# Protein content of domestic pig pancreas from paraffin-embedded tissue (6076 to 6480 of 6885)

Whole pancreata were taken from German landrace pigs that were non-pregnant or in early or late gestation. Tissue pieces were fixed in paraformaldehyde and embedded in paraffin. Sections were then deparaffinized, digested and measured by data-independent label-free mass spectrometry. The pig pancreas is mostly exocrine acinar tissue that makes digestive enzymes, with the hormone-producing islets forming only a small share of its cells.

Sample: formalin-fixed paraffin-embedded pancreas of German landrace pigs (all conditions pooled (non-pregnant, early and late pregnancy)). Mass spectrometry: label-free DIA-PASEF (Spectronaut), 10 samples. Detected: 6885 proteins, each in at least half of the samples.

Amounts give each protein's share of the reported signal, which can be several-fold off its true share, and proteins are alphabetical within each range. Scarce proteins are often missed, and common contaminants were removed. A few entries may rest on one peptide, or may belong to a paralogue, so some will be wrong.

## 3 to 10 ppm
gene	protein_id	description
AADAC	A0A287AXR4	Arylacetamide deacetylase
ABCC4	A0A287BBR6	Cystic fibrosis transmembrane conductance regulator
ABCC8	A0A8D1L4C9	ATP binding cassette subfamily C member 8
ACOX2	F1SGH9	Acyl-coenzyme A oxidase
ADAMTSL5	A0A5G2RH35	ADAMTS like 5
ADCK5	F1RSN7	AarF domain containing kinase 5
ALDH1A3	A0A480JMD7	Aldehyde dehydrogenase 1 family member A3
ANAPC1	A0A4X1VRH7	Anaphase promoting complex subunit 1
ANKRD16	A0A4X1T5N7	Ankyrin repeat domain 16
ANKRD49	A0A4X1TWX9	Ankyrin repeat domain 49
ANKRD50	A0A8D0KCD3	Ankyrin repeat domain 50
ARHGEF11	A0A5G2R1A0	Rho guanine nucleotide exchange factor 11
ASF1A	A0A4X1TG55	Anti-silencing function 1A histone chaperone
ASNSD1	A0A4X1TNN8	Asparagine synthetase domain-containing protein 1
ATF7	A0A287A0S2	Cyclic AMP-dependent transcription factor ATF-7
BMI1	A0A8D1GDL7	Polycomb complex protein BMI-1
BMPR2	A0A8D0PVL4	receptor protein serine/threonine kinase
BSPRY	A0A8D1BXD8	B-box and SPRY domain containing
C1QC	A0A286ZSJ7	Complement C1q C chain
CES1	A0A287A8N2	Carboxylesterase 1
CHURC1	A0A4X1UDV9	Protein Churchill
CIZ1	F1RRW9	CDKN1A interacting zinc finger protein 1
CLK4	A0A480MVP3	dual-specificity kinase
CRACDL	A0A287AXW8	CRACD like
CRACR2B	A0A8D0ZHR5	Calcium release activated channel regulator 2B
CYP2C42	P79402	Cytochrome P450 2C42
DAB2IP	A0A5G2QPI5	DAB2 interacting protein
DCAF13	F1S1E1	DDB1- and CUL4-associated factor 13
DCLK1	A0A4X1T5G2	non-specific serine/threonine protein kinase
DDX19B	A0A4X1SR41	RNA helicase
DDX31	A0A4X1T5A3	ATP-dependent RNA helicase
DFFB	A0A8D0WV01	DNA fragmentation factor subunit beta
DHPS	A0A8D0K414	Deoxyhypusine synthase
DHX40	A0A4X1SRJ7	RNA helicase
DNTTIP1	A0A4X1U096	Deoxynucleotidyltransferase terminal-interacting protein 1
DTX2	A0A8D0YL30	E3 ubiquitin-protein ligase
DYNLT1	A0A5G2RBX0	Dynein light chain Tctex-type 1
EEF2K	A0A0B8RZL6	Eukaryotic elongation factor 2 kinase
EHBP1L1	A0A5G2QHU5	EH domain binding protein 1 like 1
ELAPOR2	F1SBX6	Endosome-lysosome associated apoptosis and autophagy regulator family member 2
ELL	A0A4X1U8P7	Elongation factor for RNA polymerase II
ELMO1	A0A4X1W6I3	Engulfment and cell motility 1
EP300	A0A8D0VBW0	histone acetyltransferase
ERCC1	A0A8W4FGI7	ERCC excision repair 1, endonuclease non-catalytic subunit
EXD3	A0A8D0XD67	Exonuclease 3'-5' domain containing 3
FAM168A	A0A4X1UTV8	Family with sequence similarity 168 member A
FAM8A1	A0A5G2R5F5	Family with sequence similarity 8 member A1
FERMT3	F1RQ01	FERM domain containing kindlin 3
FHL3	A0A8D1CPW9	Four and a half LIM domains 3
FUT4	A0A8W4FN42	Fucosyltransferase
GAD2	P48321	Glutamate decarboxylase 2
GGT7	A0A8D0I3K0	Glutathione hydrolase
GIGYF1	A0A8D1BA07	GRB10 interacting GYF protein 1
GLRX2	A0A5G2QMG6	Glutaredoxin-2, mitochondrial
GNG4	A0A4X1UJY1	Guanine nucleotide-binding protein subunit gamma
GPNMB	A0A4X1T3F0	Glycoprotein nmb
GRB7	A0A4X1UES6	Growth factor receptor bound protein 7
GRK3	A0A480X2X7	G protein-coupled receptor kinase
GSE1	A0A286ZN36	Gse1 coiled-coil protein
GTF2E2	A0A480JVL0	Transcription initiation factor IIE subunit beta
GTF3C2	A0A0B8S075	General transcription factor 3C polypeptide 2
HABP2	A0A5G2R840	Hyaluronan binding protein 2
HDAC4	A0A287BQF9	Histone deacetylase
IFT22	A0A4X1UHM6	Intraflagellar transport protein 22 homolog
IKBIP	A0A287AQU0	IKBKB interacting protein
IKBKB	A5A757	IkappaB kinase
INA	A0A4X1TQZ8	Internexin neuronal intermediate filament protein alpha
IRAK3	A0A5G2QF58	Interleukin 1 receptor associated kinase 3
ISLR	A0A8D0Z4Z0	Immunoglobulin superfamily containing leucine rich repeat
ITPKA	A0A8W4FM71	Kinase
JMY	A0A287BS45	Junction mediating and regulatory protein, p53 cofactor
KCNK1	A0A4X1UHG4	Potassium channel subfamily K member
KHDC4	A0A4X1VU75	KH homology domain-containing protein 4
KIF3B	A0A4X1SWH4	Kinesin-like protein
KIN	A0A4X1T8G2	Kin17 DNA and RNA binding protein
LGALS3BP	A0A4X1UK20	Galectin-3-binding protein
LSP1	A0A8D1GR88	Lymphocyte specific protein 1
LZTS3	A0A287AF03	Leucine zipper tumor suppressor family member 3
MAP7D1	F1SV46	MAP7 domain containing 1
MARVELD1	F1S8X5	MARVEL domain containing 1
MBP	P81558	Myelin basic protein
MCMBP	A0A4X1SSW5	Mini-chromosome maintenance complex-binding protein
MCRIP2	A0A4X1SHF4	MAPK regulated corepressor interacting protein 2
MED19	A0A480E1V8	Mediator of RNA polymerase II transcription subunit 19
MED22	A0A480S722	Mediator of RNA polymerase II transcription subunit 22
METTL2A	A0A287AT43	Methyltransferase type 12 domain-containing protein
MICU2	A0A287AZY0	Calcium uptake protein 2, mitochondrial
MIER1	A0A4X1U4Y9	Mesoderm induction early response protein 1
MRPS12	A0A287AYF9	Mitochondrial ribosomal protein S12
MTMR12	A0A8D1F4F5	Myotubularin-related protein 12
MTSS2	A0A287ACA2	MTSS I-BAR domain containing 2
NOS3	Q28969	Nitric oxide synthase 3
NR2C1	A0A0B8RTF2	Nuclear receptor subfamily 2 group C member 1
NSL1	A0A8D0SWP9	NSL1 component of MIS12 kinetochore complex
P3H1	A0A4X1W732	Prolyl 3-hydroxylase 1
PHF1	A0A4X1T7Q7	PHD finger protein 1
PI16	A0A8D1IBW1	Peptidase inhibitor 16
PI4KB	A0A8D2CBV7	Phosphatidylinositol 4-kinase beta
PIGK	Q4KRV1	GPI-anchor transamidase
PLPP1	P60588	Phospholipid phosphatase 1
PNPLA7	A0A8D1X8Y3	Patatin like phospholipase domain containing 7
POSTN	A0A8D1DPX1	Periostin
PRDM10	A0A8D0NP10	PR domain zinc finger protein 10
PRIM2	A0A8D1LBI8	DNA primase large subunit
PSMB10	A0A287BRV0	Proteasome subunit beta
PSMG2	A0A286ZXX4	Proteasome assembly chaperone 2
PTPRS	I3LGE9	protein-tyrosine-phosphatase
R3HDM1	A0A8D0V9D1	R3H domain containing 1
RAPGEF2	A0A5G2QXU7	Rap guanine nucleotide exchange factor 2
RDH10	A0A4X1UII2	NADP-retinol dehydrogenase
RICTOR	A0A8D0WTI3	RPTOR independent companion of MTOR complex 2
RPAP2	A0A5G2R4N4	RNA polymerase II subunit B1 CTD phosphatase RPAP2 homolog
RRP36	A0A4X1VA52	rRNA biogenesis protein RRP36
SGCD	A0A4X1TY11	Sarcoglycan delta
SLC35B3	A0A8D1VXL7	Adenosine 3'-phospho 5'-phosphosulfate transporter 2
SLC38A2	A0A8D0M2H7	Sodium-coupled neutral amino acid symporter 2
SLC41A1	A0A5G2QSK8	Solute carrier family 41 member
SMAD1	A0A4X1VDX3	Mothers against decapentaplegic homolog
SMARCA1	A0A4X1W9M8	SWI/SNF related, matrix associated, actin dependent regulator of chromatin, subfamily a, member 1
SMN1	F1SK26	Tudor domain-containing protein
SP2	A0A8D0XFZ4	Sp2 transcription factor
SP3	A0A5G2R6N7	Sp3 transcription factor
ST3GAL5	A0A287BJ72	Lactosylceramide alpha-2,3-sialyltransferase
ST6GAL1	A0A4X1UBY5	beta-galactoside alpha-(2,6)-sialyltransferase
STK16	A0A8D0PKE6	non-specific serine/threonine protein kinase
SUPT20H	A0A4X1T0B0	SPT20 homolog, SAGA complex component
SYNJ1	A0A8D1FAC7	phosphoinositide 5-phosphatase
SYS1	A0A8D0PP51	Protein SYS1 homolog
TAF1	A0A4X1VUL0	Transcription initiation factor TFIID subunit
TAF6L	I3LPI1	TATA-box binding protein associated factor 6 like
TARBP1	A0A8D1SJD2	TAR (HIV-1) RNA binding protein 1
TAX1BP1	A0A4X1TQ06	Tax1 binding protein 1
TBC1D10A	A0A8D1QZX2	TBC1 domain family member 10A
TCF20	A0A4X1W2H3	Transcription factor 20
TENT4B	A0A4X1U1J8	Terminal nucleotidyltransferase 4B
TINF2	A0A4X1SR78	TERF1 interacting nuclear factor 2
TIRAP	A0A8D1YPR8	Toll/interleukin-1 receptor domain-containing adapter protein
TMED1	A0A287BCX9	Transmembrane emp24 domain-containing protein 1
TMEM165	A0A4X1TLK1	GDT1 family protein
TNIP2	A0A4X1SXK0	TNFAIP3 interacting protein 2
TRIM32	F1SMI2	RING-type E3 ubiquitin transferase
TRIM33	A0A4X1SY06	RING-type E3 ubiquitin transferase
TRIP6	I3LCI1	Thyroid hormone receptor interactor 6
TXNIP	Q2HY40	Thioredoxin-interacting protein
UMAD1	A0A8D0MU20	UBAP1-MVB12-associated (UMA) domain containing 1
USP18	A0A4X1U5C3	Ubiquitin specific peptidase 18
USP38	A0A4X1VHC7	Ubiquitin specific peptidase 38
UTP25	F1SF51	U3 small nucleolar RNA-associated protein 25 homolog
ZBTB20	A0A286ZP91	Zinc finger and BTB domain containing 20
ZCCHC7	F1ST82	Zinc finger CCHC domain-containing protein 7
ZFP36L2	A0A8D1AM71	mRNA decay activator protein ZFP36
ZHX2	A0A8D0PMI7	Zinc fingers and homeoboxes 2
ZNF395	A0A4X1V9S2	Zinc finger protein 395

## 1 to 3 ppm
gene	accession	protein
AATF	A0A480MDM3	Apoptosis antagonizing transcription factor
ABCB10	A0A8D0U5I8	ATP binding cassette subfamily B member 10
ABCB7	A0A4X1VW96	Iron-sulfur clusters transporter ABCB7, mitochondrial
AKT1	A0A287B2S5	non-specific serine/threonine protein kinase
ALPL	A0A287BSC3	Alkaline phosphatase
AMDHD1	A0A4X1SLK9	Probable imidazolonepropionase
AMOTL1	A0A287B809	Angiomotin like 1
ANTXR2	K9J4T3	Anthrax toxin receptor
ANXA9	A0A4X1SDK6	Annexin
APBB2	A0A4X1UV20	Amyloid beta precursor protein binding family B member 2
ARHGEF17	F1SUT6	Rho guanine nucleotide exchange factor 17
ARL14EP	A0A287A2Y6	ADP ribosylation factor like GTPase 14 effector protein
ARL6	A0A8D1P1L5	ADP-ribosylation factor-like protein 6
ARMH3	A0A8D1T383	Armadillo like helical domain containing 3
ARNT	A0A5G2QRH6	Aryl hydrocarbon receptor nuclear translocator
ATF6	A0A5G2Q9P8	Activating transcription factor 6
ATP11B	A0A287B7S6	Phospholipid-transporting ATPase
ATP2B2	A0A287B705	Calcium-transporting ATPase
ATP2C1	A0A5G2RDL8	Calcium-transporting ATPase
ATP6V0C	A0A4X1VUN6	V-type proton ATPase proteolipid subunit
ATRN	A0A5K1UYV7	Attractin
ATRX	F1RPI9	Transcriptional regulator ATRX
B4GALT3	F1S1A6	Beta-1,4-galactosyltransferase
BACH1	A0A8D1VTY6	BTB domain and CNC homolog 1
BAD	A0A287AEF3	BCL2 associated agonist of cell death
BANP	A0A4X1T8X6	Protein BANP
BRPF3	A0A8D0JY26	Bromodomain and PHD finger containing 3
BUD13	A0A8D1QIB6	BUD13 homolog
C1GALT1C1	F1RUC2	C1GALT1-specific chaperone 1
CADM3	A0A286ZQM3	Cell adhesion molecule 3
CALCOCO2	A0A5G2QKC1	Calcium-binding and coiled-coil domain-containing protein 2
CASP2	A0A286ZY45	Caspase 2
CCDC71L	A0A4X1V2E0	Coiled-coil domain containing 71 like
CCNT2	A0A4X1SSQ0	Cyclin T2
CD177	F1RMW7	CD177 molecule
CDC27	A0A8D1CPJ6	Cell division cycle protein 27 homolog
CEP68	A0A480YG19	Centrosomal protein 68
CLN5	A0A287BKL1	CLN5 intracellular trafficking protein
CMTR2	A0A287A4N5	Cap-specific mRNA (nucleoside-2'-O-)-methyltransferase 2
COQ10B	A0A8D1P741	Coenzyme Q-binding protein COQ10 homolog B, mitochondrial
CRTC3	A0A4X1UGG8	CREB regulated transcription coactivator 3
CUL7	A0A8W4FFW7	Cullin 7
CUX2	F1RMZ4	Homeobox protein cut-like
DDX49	A0A4X1U6Y4	RNA helicase
DDX59	A0A4X1SMN0	RNA helicase
DENND5B	A0A4X1VPI2	DENN domain containing 5B
DLG5	A0A480JZF5	Discs large MAGUK scaffold protein 5
DNMT3A	A0A287AY51	DNA (cytosine-5-)-methyltransferase
DOCK5	F1RJU3	Dedicator of cytokinesis 5
DOLK	A0A4X1TP87	dolichol kinase
DPH3	A0A4X1UN29	Diphthamide biosynthesis protein 3
DPYS	F1S1E7	Dihydropyrimidinase
DUS1L	A0A4X1U900	tRNA-dihydrouridine(16/17) synthase
DYRK1A	A0A287AIV4	Dual specificity tyrosine-phosphorylation-regulated kinase 1A
E2F4	A0A4X1UP60	E2F transcription factor 4
EFEMP2	A0A287BIU2	EGF containing fibulin extracellular matrix protein 2
EHMT1	A0A8D1SJ14	Euchromatic histone lysine methyltransferase 1
EIF2AK4	A0A287AWG0	non-specific serine/threonine protein kinase
EP400	I3L7Y4	E1A binding protein p400
EPDR1	A0A4X1UPP6	Mammalian ependymin-related protein 1
ERAP2	I3L8L2	Aminopeptidase
EXTL2	A0A4X1TSI0	Exostosin like glycosyltransferase 2
FAM111A	A0A287B8U5	FAM111 trypsin like peptidase A
FAM210B	A0A8D0UBZ2	Family with sequence similarity 210 member B
FCHSD1	A0A4X1SQR9	FCH and double SH3 domains 1
FCHSD2	A0A4X1UVV1	FCH and double SH3 domains 2
FGD3	I3L837	FYVE, RhoGEF and PH domain containing 3
FGD5	A0A4X1U953	FYVE, RhoGEF and PH domain containing 5
FNBP1	A0A8D0XF51	Formin binding protein 1
FUT11	A0A287BIT3	Alpha-(1,3)-fucosyltransferase
GABARAPL2	A0A5G2QTL2	GABA type A receptor associated protein like 2
GABPB2	A0A286ZMX9	GA binding protein transcription factor subunit beta 2
GALNT4	A0A5G2R0V1	Polypeptide N-acetylgalactosaminyltransferase
GATA5	A0A8D1FVL5	GATA binding protein 5
GFRA1	A0A287AY39	GDNF family receptor alpha 1
GPATCH4	A0A4X1VYN3	G patch domain-containing protein 4
GPRIN1	F1S3A2	G protein regulated inducer of neurite outgrowth 1
GTF3A	A0A287BHB3	Transcription factor IIIA
HBP1	A0A4X1V1Q7	HMG box-containing protein 1
HDAC5	A0A8D0J2V1	Histone deacetylase
HELB	A0A287AAH7	DNA helicase B
HERC2	A0A4X1VUS8	HECT-type E3 ubiquitin transferase
HNF1B	Q03365	Hepatocyte nuclear factor 1-beta
IFIH1	A0A8D0TQY9	RNA helicase
IGF1R	Q29000	Insulin-like growth factor 1 receptor
IGFALS	A0A8D0N7F7	Insulin like growth factor binding protein acid labile subunit
INTS10	A0A287BT48	Integrator complex subunit 10
IP6K1	F1SPR3	Kinase
ITGAM	A0A5G2REH3	Integrin subunit alpha M
ITK	A0A4X1TY42	Tyrosine-protein kinase
ITPKB	A0A4X1TG15	Kinase
JUND	A0A4X1UAA4	Transcription factor JunD
KANK1	A0A4X1W821	KN motif and ankyrin repeat domains 1
KAT14	A0A4X1UVQ3	Lysine acetyltransferase 14
KDM1B	F1RUH6	Lysine demethylase 1B
KHNYN	A0A8D0IKH8	KH and NYN domain containing
LANCL3	A0A287AZ75	LanC like 3
LATS1	A0A8D0ZDE9	Large tumor suppressor kinase 1
LRRC8D	A0A4X1U3K1	Leucine rich repeat containing 8 VRAC subunit D
LRWD1	A0A8D1FI49	Leucine-rich repeat and WD repeat-containing protein 1
MAML2	A0A286ZYR8	Mastermind like transcriptional coactivator 2
MAP3K2	A0A4X1SL77	mitogen-activated protein kinase kinase kinase
MAP4K4	A0A4X1W3N0	non-specific serine/threonine protein kinase
MARK1	I3LBZ2	non-specific serine/threonine protein kinase
MB21D2	A0A8D1E2P2	Mab-21 domain containing 2
MCAT	K7GQG9	Malonyl-CoA-acyl carrier protein transacylase
MCM2	A0A8D1EIX2	DNA replication licensing factor MCM2
MCM5	A0A5G2QHF3	DNA replication licensing factor MCM5
MCRS1	A0A8D1RTX6	Microspherule protein 1
MED20	A0A4X1SIB6	Mediator of RNA polymerase II transcription subunit 20
MED29	A0A4X1SXL0	Mediator of RNA polymerase II transcription subunit 29
METTL15	A0A4X1SWC9	Methyltransferase like 15
METTL6	A0A8D0RMK9	tRNA N(3)-methylcytidine methyltransferase
MITF	A0A8D0IXD9	BHLH domain-containing protein
MMP2	A0A4X1U8B7	72 kDa type IV collagenase
MPDZ	A0A286ZTD2	Multiple PDZ domain crumbs cell polarity complex component
MPO	K7GRV6	Myeloperoxidase
MRC1	A0A5G2R0H2	Mannose receptor C-type 1
MSH3	A0A287A9R8	DNA mismatch repair protein
MSL1	F1RXC8	MSL complex subunit 1
MSRB1	A1E952	Methionine-R-sulfoxide reductase B1
MT-ATP6	Q35915	ATP synthase F(0) complex subunit a
MTCL1	A0A8W4FDI4	Microtubule crosslinking factor 1
MTHFD2L	F1RYX0	methenyltetrahydrofolate cyclohydrolase
MTM1	A0A4X1SY68	Myotubularin
MTMR10	A0A8D1ATI3	Myotubularin related protein 10
NBEAL1	A0A0B8RVP4	Neurobeachin-like 1
NCOA2	A0A4X1UTR1	Nuclear receptor coactivator
NCOA3	A0A8D0I076	Nuclear receptor coactivator
NCOA7	A0A8D0JC60	Nuclear receptor coactivator 7
NEBL	A0A8D0LHR4	Nebulette
NECTIN3	A0A8D2C4M6	Nectin cell adhesion molecule 3
NEFM	P08552	Neurofilament medium polypeptide
NEU3	A0A286ZR19	exo-alpha-sialidase
NFKBIB	A0A8D0SSE0	NFKB inhibitor beta
NGDN	A0A4X1SJE1	Neuroguidin
NGFR	A0A8D1IH66	Nerve growth factor receptor
NOTCH2	A0A8D0JGY2	Notch receptor 2
NTN1	Q2HXW4	Netrin-1
NUDT8	A0A287BI57	Nudix hydrolase 8
NUS1	A0A8D1FH46	ditrans,polycis-polyprenyl diphosphate synthase [(2E,6E)-farnesyldiphosphate specific]
ORC4	A0A8D1WJX0	Origin recognition complex subunit 4
OTUD3	A0A480EGF6	ubiquitinyl hydrolase 1
PABIR1	A0A8W4FHW4	PP2A Aalpha (PPP2R1A) and B55A (PPP2R2A) interacting phosphatase regulator 1
PAGR1	A0A480UFK2	PAXIP1-associated glutamate-rich protein 1
PAIP2	A0A8D1KYI6	Poly(A) binding protein interacting protein 2
PAN2	A0A287AC03	PAN2-PAN3 deadenylation complex catalytic subunit PAN2
PAXIP1	A0A286ZXL7	PAX-interacting protein 1
PDCL	A0A286ZXX5	Phosducin like
PDE3A	I3L6S5	Phosphodiesterase
PER1	A0A8D0Y3F9	Period circadian regulator 1
PIP5K1A	A0A8D1I322	Phosphatidylinositol-4-phosphate 5-kinase type 1 alpha
PJA2	A0A8D1JV87	RING-type E3 ubiquitin transferase
PLA2G12A	A0A4X1UW27	Phospholipase A2 group XIIA
PLCG1	A0A8D1F8I8	Phosphoinositide phospholipase C
PLXND1	A0A8D0WX04	Plexin D1
PMAP23	P49930	Antibacterial peptide PMAP-23
PMF1	A0A8D0ICK4	Polyamine modulated factor 1
PMM1	A0A4X1W4L6	Phosphomannomutase
POMGNT2	A0A4X1TGU2	Protein O-linked-mannose beta-1,4-N-acetylglucosaminyltransferase 2
POT1	A0A287A5Z9	Protection of telomeres protein 1
PPTC7	A0A4X1U4H3	Protein phosphatase
PRMT9	A0A287ABP3	Protein arginine N-methyltransferase 9 isoform 1
PROM2	F1SU61	Prominin 2
PSME4	A0A287APQ3	Proteasome activator complex subunit 4
PSTK	A0A287AAP9	Phosphoseryl-tRNA kinase
PTPMT1	F1SIF5	Protein tyrosine phosphatase mitochondrial 1
QRSL1	A0A287AS73	Glutamyl-tRNA(Gln) amidotransferase subunit A, mitochondrial
RAB2B	A0A5G2Q9L1	RAB2B, member RAS onco family
RASSF7	A0A8D1C705	Ras association domain family member 7
RBM48	A0A4X1U5B4	RNA-binding protein 48
RBP2	P50121	Retinol-binding protein 2
RCC1L	F1RJL0	RCC1 like
RFFL	A0A8D1G3B7	RING-type E3 ubiquitin transferase
RGP1	A0A8D0XA07	RGP1 homolog, RAB6A GEF complex partner 1
RIPOR1	A0A8D1I4M5	RHO family interacting cell polarization regulator 1
RMND1	A0A287AVV0	Required for meiotic nuclear division 1 homolog
RSBN1	A0A4X1T398	Round spermatid basic protein 1
RTKN	A0A4X1W790	Rhotekin
RWDD2B	A0A286ZKP1	RWD domain-containing protein
SAP30	A0A4X1V698	Sin3A associated protein 30
SCAP	Q5MNU5	Sterol regulatory element-binding protein cleavage-activating protein
SDE2	A0A8W4FFC9	Replication stress response regulator SDE2
SEC16B	A0A8D0JKV7	Protein transport protein sec16
SELENOP	A0A8D0JG79	Selenoprotein P
SEMA5A	A0A5G2QPX3	Semaphorin 5A
SESTD1	F1RZC3	SEC14 and spectrin domain containing 1
SGCE	A0A5K1TY03	Epsilon-sarcoglycan
SH3PXD2B	A0A5G2QR03	SH3 and PX domains 2B
SHROOM3	A0A8W4FI74	Shroom family member 3
SIPA1	A0A8D1FQX2	Signal-induced proliferation-associated 1
SIPA1L2	A0A4X1UBB0	Signal induced proliferation associated 1 like 2
SLC12A9	A0A8D1NR22	Solute carrier family 12 member 9
SLC20A2	I3L7K6	Phosphate transporter
SLC4A7	A0A286ZI11	Anion exchange protein
SMARCD1	A0A287BKY7	SWI/SNF related, matrix associated, actin dependent regulator of chromatin, subfamily d, member 1
SMG1	A0A480EFT1	non-specific serine/threonine protein kinase
SMG6	A0A8D0J1T2	Nonsense-mediated mRNA decay factor
SOAT1	I3L5S1	O-acyltransferase
SORL1	A0A287BQA7	Sortilin-related receptor
SPAG1	A0A4X1TWJ1	Sperm associated antigen 1
SPG11	I3LFC3	SPG11 vesicle trafficking associated, spatacsin
SPTY2D1	A0A287AHB0	Protein SPT2 homolog
ST3GAL2	A0A4X1SSA5	Gal-NAc6S
STING1	B8XX90	Stimulator of interferon genes protein
STK19	A0A4X1VAM8	Serine/threonine kinase 19
STX11	A0A4X1VQQ8	Syntaxin 11
STXBP5L	A0A287ARC3	Syntaxin binding protein 5L
SYN2	A0A8D1GAZ9	Synapsin II
SZRD1	A0A8D1EVM7	SUZ RNA binding domain containing 1
TACSTD2	F1S7A4	Tumor-associated calcium signal transducer 2
TAF10	A0A4X1SH41	Transcription initiation factor TFIID subunit 10
TAF13	A0A8D1IJ86	Transcription initiation factor TFIID subunit 13
TAMM41	A0A4X1UIR3	Phosphatidate cytidylyltransferase, mitochondrial
TASP1	A0A4X1URI3	Taspase 1
TCEAL4	A0A287A057	Transcription elongation factor A protein-like 4
TCIRG1	A0A8X9AEU4	V-type proton ATPase subunit a
TDRD7	A0A0B8RT29	Tudor domain-containing protein 7
TEAD1	F1S6W9	TEA domain transcription factor 1
TEK	A0A8D0PY66	receptor protein-tyrosine kinase
TENT5A	A0A4X1V4L2	polynucleotide adenylyltransferase
TFEB	A0A4X1SK47	Transcription factor EB
TIMP2	A0A8D0VE17	Metalloproteinase inhibitor 2
TMEM131L	F1RX23	Transmembrane 131 like
TNK1	A0A5G2QU12	Tyrosine kinase non receptor 1
TNRC6C	A0A287A3M2	Trinucleotide repeat containing adaptor 6C
TP53I3	A0A4X1U010	Tumor protein p53 inducible protein 3
TRAPPC6A	A0A4X1W1D6	Trafficking protein particle complex 6A
TSEN2	I3LE08	tRNA-splicing endonuclease subunit Sen2
UBN1	A0A0B8RZ08	Ubinuclein 1
UPP1	A0A287A0H1	Uridine phosphorylase
USP30	A0A8D1B6J4	Ubiquitin carboxyl-terminal hydrolase
USP48	A0A4X1W351	Ubiquitin carboxyl-terminal hydrolase 48
UTP4	A0A5G2QG80	U3 small nucleolar RNA-associated protein 4 homolog isoform 1
VCPKMT	A0A4X1SHB2	SOS Ras/Rho guanine nucleotide exchange factor 2
VEZF1	A0A4X1SJB0	Vascular endothelial zinc finger 1
WBP4	A0A287AP76	WW domain-binding protein 4
WDR47	A0A5G2QLE0	WD repeat domain 47
WFDC2	Q8MI69	WAP four-disulfide core domain protein 2
YEATS2	A0A4X1UXC0	YEATS domain containing 2
YOD1	A0A287AKB2	Ubiquitin thioesterase OTU
ZBTB21	A0A8W4F7F1	Zinc finger and BTB domain containing 21
ZBTB40	A0A5K1UVK9	Zinc finger and BTB domain containing 40
ZC3HAV1L	A0A287BCI1	Zinc finger CCCH-type containing, antiviral 1 like
ZDHHC4	A0A287B1S7	Palmitoyltransferase
ZFAND2A	F1RIW7	Zinc finger AN1-type containing 2A
ZFP36L1	A0A5G2Q856	mRNA decay activator protein ZFP36
ZMIZ2	A0A0B8RSZ6	Zinc finger, MIZ-type containing 2
ZNF384	A0A4X1UYG9	Zinc finger protein 384
ZNF592	A0A286ZSV1	Zinc finger protein 592
ZNF8	A0A286ZK21	Zinc finger protein 8
ZZZ3	A0A8D1XFM0	Zinc finger ZZ-type containing 3